## Itpr2 (Inositol 1,4,5-trisphosphate-gated calcium channel ITPR2), Mus musculus

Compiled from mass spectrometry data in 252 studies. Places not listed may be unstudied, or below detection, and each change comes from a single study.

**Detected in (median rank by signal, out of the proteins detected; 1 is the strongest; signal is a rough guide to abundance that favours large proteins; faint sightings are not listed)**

- pancreatic cancer cells — #330 of 7100 (1 study)
- dentate gyrus — #300 of 4700 (1 study)
- pancreas — #380 of 7000 (3 studies, 230 to 2900)
- Paneth cells (Mus musculus with Salmonella enterica) — #350 of 4600 (1 study)
- Paneth cells — #370 of 4600 (1 study)
- T cells — #570 of 5100 (2 studies, 220 to 930)
- liver sinusoidal endothelial cells — #750 of 6500 (1 study)
- spleen B cells — #730 of 5900 (2 studies, 630 to 840)
- fetal liver HSPCs — #660 of 3800 (1 study)
- naive CD4+ T cells — #730 of 4200 (2 studies, 520 to 940)
- gastric epithelial cells — #800 of 4400 (1 study)
- neural stem cells — #1000 of 6500 (2 studies, 390 to 1600)
- naive CD8+ T cells — #890 of 4700 (2 studies, 390 to 1400)
- alveolar macrophages — #960 of 4000 (1 study)
- forebrain — #1500 of 7600 (1 study)
- brown adipose tissue — #1200 of 4600 (9 studies, middle half 890 to 1500)
- visceral adipose tissue — #1700 of 8700 (1 study)
- subcutaneous adipose tissue — #1700 of 8700 (1 study)
- kidney medullary cells — #1200 of 4200 (1 study)
- lung neutrophils — #1200 of 4000 (2 studies)
- thymus — #1700 of 7800 (3 studies, 1600 to 2000)
- Th2 cells — #1700 of 7200 (2 studies, 1000 to 2400)
- glomerular endothelial cells — #1300 of 4000 (1 study)
- activated CD4+ T cells — #1400 of 4600 (2 studies, 1300 to 1600)
- B cells — #1700 of 6000 (3 studies, 550 to 2100)
- activated B cells — #1900 of 7800 (2 studies, 1300 to 2600)
- glomeruli — #2200 of 9700 (1 study)
- cortical GFP-negative cells — #1400 of 3900 (2 studies, 1300 to 1500)
- liver endothelial cells — #1500 of 4100 (1 study)
- astrocytes — #2000 of 6800 (2 studies, 1800 to 2100)
- bone marrow neutrophils — #1600 of 4000 (3 studies, 1100 to 1600)
- marginal zone B cells — #1700 of 4900 (1 study)
- splenic marginal zone B cells — #1700 of 4900 (1 study)
- liver-recruited macrophages — #1700 of 4600 (1 study)
- blood myeloid cells — #2000 of 6000 (1 study)
- cerebellum — #2000 of 6000 (2 studies, 1700 to 2300)
- kidney — #1900 of 5700 (17 studies, middle half 1800 to 3100)
- glomerulus — #1600 of 4100 (2 studies, 1500 to 1800)
- colon epithelium (Mus musculus with Citrobacter rodentium) — #2000 of 6300 (1 study)
- blood basophils — #1600 of 3700 (1 study)
- cortical astrocytes — #2100 of 6500 (1 study)
- striatum — #2400 of 8300 (2 studies, 900 to 3800)
- bone marrow-derived macrophages — #2300 of 8000 (2 studies, 1700 to 3000)
- peritoneal mast cells — #1800 of 4700 (1 study)
- brainstem — #1500 of 3300 (1 study)
- mast cells — #2200 of 6600 (1 study)
- hepatocytes — #2200 of 6600 (3 studies, 740 to 2200)
- liver — #2000 of 5400 (60 studies, middle half 1200 to 3000)
- colon epithelial cells — #2300 of 6800 (3 studies, 1600 to 3400)
- gonadal white adipocytes — #2400 of 7600 (1 study)
- hippocampal slice culture — #1200 of 1800 (1 study)
- paw skin — #2400 of 6900 (2 studies, 670 to 4200)
- sperm — #2000 of 4600 (2 studies, 1100 to 2800)
- cortico-hippocampal neurons — #1800 of 3800 (1 study)
- epididymal white adipose tissue — #2300 of 6100 (2 studies, 2100 to 2500)
- peritoneal exudate cells — #2100 of 4700 (1 study)
- natural killer cells — #2100 of 4600 (1 study)
- podocytes — #2700 of 7400 (1 study)
- muscle-tendon junction — #1800 of 3400 (1 study)
- C2C12 cells — #2500 of 6100 (2 studies, 2200 to 2800)
- RAW264.7 cells — #2000 of 4000 (2 studies, 600 to 3500)
- preosteoclasts — #2400 of 5600 (1 study)
- brain endothelial cells — #2400 of 5500 (3 studies, 1800 to 4200)
- cardiomyocytes — #1900 of 3200 (2 studies, 520 to 3200)
- adipose tissue — #2700 of 6500 (1 study)
- NIH-3T3 cells — #2500 of 5300 (2 studies, 1600 to 3300)
- submandibular gland — #2100 of 3900 (1 study)
- cerebral cortex — #3000 of 7600 (2 studies, 2800 to 3100)
- fibroblasts — #3100 of 7900 (1 study)
- mixed forebrain culture — #2000 of 3300 (1 study)
- Hepa 1-6 cells — #3100 of 7800 (1 study)
- kidney tubules — #2700 of 6100 (2 studies, 2200 to 3200)
- spinal cord stem cell cultures — #2500 of 4900 (1 study)
- blood progenitor cells — #3200 of 8300 (1 study)
- brain — #3200 of 7600 (7 studies, 1800 to 4900)
- CD8+ T cells — #3000 of 6700 (6 studies, 2000 to 4500)
- Th17 cells — #2900 of 6000 (1 study)
- sublingual gland — #2300 of 3900 (1 study)
- microglia — #3000 of 6300 (7 studies, 2100 to 3500)
- spleen — #3100 of 7100 (8 studies, middle half 1500 to 4200)
- skeletal muscle — #2200 of 3500 (2 studies, 1900 to 2500)
- intestinal epithelial cells — #3200 of 7300 (1 study)
- induced regulatory T cells — #2300 of 3800 (1 study)
- proximal colon — #2900 of 5900 (1 study)
- lymph node T cells — #3200 of 7000 (1 study)
- thoracic aorta — #3400 of 7900 (1 study)
- tendon — #2300 of 3600 (1 study)
- activated splenocytes — #2800 of 5000 (1 study)
- hypothalamus — #3200 of 6600 (2 studies, 3100 to 3200)
- spinal cord macrophages — #3600 of 8400 (1 study)
- circle of Willis — #2500 of 4000 (1 study)
- ileum — #3100 of 6100 (1 study)
- stomach — #3500 of 7400 (2 studies, 2300 to 4600)
- N9 microglia — #3200 of 6300 (1 study)
- CD4+ T cells — #3400 of 7100 (6 studies, 570 to 4400)
- Hoxb8-derived neutrophils — #2500 of 3900 (1 study)
- Ba/F3 cells — #2900 of 4900 (1 study)
- distal colon — #3200 of 6000 (1 study)
- lung — #3300 of 6300 (9 studies, middle half 2600 to 4200)
- hippocampal neurons — #3800 of 8000 (1 study)
- hepatoma cells — #4000 of 8600 (1 study)
- peritoneal macrophages — #3500 of 6800 (1 study)
- colon (Mus musculus with Citrobacter rodentium) — #2900 of 4700 (1 study)
- hippocampus — #3700 of 7300 (5 studies, 1100 to 4900)
- IMG microglial cells — #3900 of 7700 (2 studies, 3500 to 4200)
- bEnd.3 cells — #3300 of 5600 (1 study)
- bone marrow pro/pre-B cells — #2900 of 4200 (1 study)
- corpus callosum — #3000 of 4500 (1 study)
- ML-1 cells — #4000 of 7100 (1 study)
- thalamus — #4500 of 8800 (1 study)
- gonadal adipose tissue — #3900 of 6400 (1 study)
- BV-2 cells — #4100 of 7100 (2 studies, 3300 to 4900)
- embryonic fibroblasts — #4000 of 6900 (7 studies, 1900 to 4900)
- cytotoxic T cells — #4100 of 6800 (3 studies, 3500 to 4200)
- kidney glomerulus — #4800 of 8800 (1 study)
- testis — #4600 of 7200 (3 studies, 1300 to 5900)
- cultured microglia — #4700 of 7000 (1 study)
- bone marrow inflammatory monocytes — #4700 of 6700 (1 study)

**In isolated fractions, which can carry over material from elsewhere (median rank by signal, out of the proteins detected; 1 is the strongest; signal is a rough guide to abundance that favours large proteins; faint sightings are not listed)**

- brown adipose tissue, mitochondria — #270 of 4300 (1 study)
- bone marrow, cytoplasm — #670 of 7300 (1 study)
- spinal cord, insoluble fraction — #580 of 3800 (1 study)
- striatum, synaptosomes — #870 of 7800 (1 study)
- striatum, synaptic membranes — #540 of 3000 (1 study)
- prefrontal cortex, synaptic membranes — #870 of 3100 (1 study)
- liver, nuclear extract — #1300 of 6500 (1 study)
- brain, membranes — #1200 of 3900 (1 study)
- C2C12 cells, nucleus — #1500 of 5800 (1 study)
- bone marrow, membranes — #1800 of 8500 (1 study)

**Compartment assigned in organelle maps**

- endoplasmic reticulum — kidney, liver

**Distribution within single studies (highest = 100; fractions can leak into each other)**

- glomerular endothelial cells 100, mesangial cells 12
- blastocyst 100, morula 36, 8-cell embryo 28, late 1-cell embryo 23, down to late 2-cell embryo 11
- cerebellum 100, hippocampus 55, cerebral cortex 36
- liver 100, kidney 83, brain 51
- paw skin 100, dorsal root ganglion 37, dorsal spinal cord 21, sciatic nerve 15

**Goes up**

- mouse Ba/F3 pro-B cells expressing JAK2 V617F; Ybx1 shRNA knockdown vs non-targeting shRNA: 1.8-fold (n=4)
- mouse Ba/F3 cells expressing FLT3-ITD with the insertion in the juxtamembrane domain; quizartinib (24 h) vs untreated: 1.6-fold (n=4)
- mouse brain endothelial bEnd.3 cells; 5 uM corticosterone (24 h) vs medium control: 1.5-fold (n=5)
- membrane fraction of bone marrow cells from INR leukemic mice co-cultured with bone marrow endothelial cells; Compound 27 Elovl1 inhibitor (7 days) vs vehicle: 2.1-fold (n=3)
- corpus callosum of mice; lysolecithin lesion at 14 dpi vs no injection: 1.6-fold (n=5)
- mouse embryonic fibroblasts and early iPSC colonies during reprogramming with Yamanaka factors; CYLD-deficient vs wild-type, day 3 of reprogramming: 1.9-fold (n=3)
- mouse EPP2 pancreatic cancer cells with doxycycline-induced Cas9; Elp3 knockout vs control, both DMSO: 2-fold (n=5)
- mouse EPP2 pancreatic cancer cells with doxycycline-induced Cas9; Ctu1 knockout vs control, both with 50 nM rapamycin: 1.6-fold (n=5)
- mouse EPP2 pancreatic cancer cells with doxycycline-induced Cas9; Elp3 knockout vs control, both with 50 nM rapamycin: 2.3-fold (n=5)
- kidney of C57BL/6J mice; 4 weeks vs 1 week of age: 1.6-fold (n=10)
- mitochondria isolated from liver of adult C3H/HeJ mice; DEN-induced tumor vs saline-treated liver: 1.8-fold (n=8)
- mitochondria isolated from liver of adult C3H/HeJ mice; DEN-induced tumor vs nontumor tissue of DEN-treated mice: 2.1-fold (n=9)
- cytoplasmic fraction of livers from 3-month-old C57BL/6 mice; p62 T352A knock-in vs p62 wild type, both with hepatocyte Atg7 knockout: 3-fold
- quiescent primary lung fibroblasts from mice, grown to confluence in culture; 32 °C vs 37 °C, both in 350 mOsm/l medium: 1.3-fold (n=2)
- spleen of C57BL/6J mice; 4 weeks vs 1 week of age: 1.7-fold (n=10)
- subcutaneous white adipose tissue of male C57BL/6J mice; cold (5 °C) vs thermoneutral (30 °C), 3 weeks: 1.8-fold (n=5)

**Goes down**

- primary B cells from mouse lymph nodes; activated vs naive: 2.5-fold (n=3)
- CD19+ B cells sorted from lymph nodes of adult C57BL/6 mice; LPS and IL-4 (24 h) vs naive: 2.1-fold (n=3)
- brain of C57BL/6J mice; 4 weeks vs 1 week of age: 1.6-fold (n=9)
- brown adipose tissue of mice; 12 weeks high-fat diet vs chow diet, in wild type: 1.5-fold (n=4)
- primary CD4+ T cells from mice transduced with an empty vector; CD3/CD28 activation for 48 h vs non-stimulated, empty vector: 1.5-fold (n=4)
- CD8+ T cells from wild-type mice; CD3/CD28 stimulation for 48 h vs not stimulated, Foxk1 knockout: 2.2-fold (n=4)
- EpCAM+ colonic epithelial cells sorted from distal colon of C57BL/6 mice; wild-type C. rodentium-attached cells (6 dpi) vs uninfected: 2-fold (n=3)
- EpCAM+ colonic epithelial cells sorted from distal colon of C57BL/6 mice; CRM12 C. rodentium-attached cells (6 dpi) vs uninfected: 1.6-fold (n=3)
- intestinal epithelial cells isolated from the colon of mice; wild-type Citrobacter rodentium infection vs uninfected: 1.6-fold (n=2)
- cytoplasmic fraction of livers from 3-month-old C57BL/6 mice; hepatocyte-specific Atg7 knockout vs control: 2.4-fold
- liver of mice; partial hepatectomy vs control: 1.5-fold (n=7)
- CD11b-positive microglia isolated from cerebrum of mice; APP NL-G-F knock-in vs wild type, 12 months old: 2.2-fold (n=3)
- proximal colon of mice; treated vs untreated: 1.5-fold (n=8)

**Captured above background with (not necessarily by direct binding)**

- ChIP pull-downs of crosslinked chromatin from mouse liver; TRF2 ChIP vs IgG ChIP: 9-fold (n=4)

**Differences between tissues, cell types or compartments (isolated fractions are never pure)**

- Mus musculus; brain capillary fraction vs whole brain lysate: 4.1-fold higher (n=4)
- Mus musculus; isolated brain endothelial cells vs full brain tissue: 3.6-fold higher (n=4)
- Mus musculus; GFP-positive interneurons vs GFP-negative cells, both sham: 2.3-fold lower (n=6)
- Mus musculus; dorsal spinal cord vs dorsal root ganglia: 1.8-fold lower (n=6)
- Mus musculus; kidney vs brain: 1.6-fold higher (n=2)
- Mus musculus nuclear extract; kidney vs liver, ZT4: 1.9-fold lower (n=3)
- Mus musculus nuclear extract; kidney vs liver, ZT7: 2.1-fold lower (n=3)
- Mus musculus; liver vs brain: 1.4-fold higher (n=2)
- Mus musculus; liver vs brain: 2-fold higher (n=2)
- Mus musculus; lung vs kidney: quantified only in kidney (n=3)
- Mus musculus nuclear extract; lung vs liver, ZT7: 3.4-fold lower (n=3)
- Mus musculus; mesangial cells vs endothelial cells: 6.5-fold lower (n=5)
- Mus musculus; sorted mast cells vs total peritoneal exudate cells: 2-fold higher (n=6)
- Mus musculus; pDC vs cDC1: 2.2-fold higher (n=4)

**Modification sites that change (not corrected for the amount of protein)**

- S1160 phosphorylation (Q9Z329): mouse Ba/F3 pro-B cells expressing JAK2; JAK2 V617F vs wild-type JAK2, both untreated: 1.6-fold higher (n=4)
- S1160 phosphorylation (Q9Z329): hippocampus of adult male C57BL/6N mice; pilocarpine-induced status epilepticus vs mock treatment, both 4 h after, diazepam given to both: 1.6-fold higher (n=4)
- S1709 phosphorylation (Q9Z329): liver of mice; long-acting glucagon analogue vs vehicle, chow diet: 3.8-fold higher (n=4)
- S1856 phosphorylation (Q9Z329): liver of mice; long-acting glucagon analogue vs vehicle, chow diet: 2.1-fold higher (n=4)